# BT_3328 DUF4955 domain-containing protein in Bacteroides thetaiotaomicron [Q8A2H7]

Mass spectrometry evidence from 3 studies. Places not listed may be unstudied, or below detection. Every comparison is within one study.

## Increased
mucin vs glucose as sole carbon source — Bacteroides thetaiotaomicron VPI-5482 cultures in minimal medium — quantified only in Mucin (n=3)
glucose-6-phosphate dehydrogenase (BT1221) deletion vs wild type — outer membrane vesicles from cultures of Bacteroides thetaiotaomicron VPI-5482 — 1.5x (n=5)
rokA deletion in ppGpp0 background vs ppGpp0 alone — whole cells of Bacteroides thetaiotaomicron VPI-5482 — 1.9x (n=6)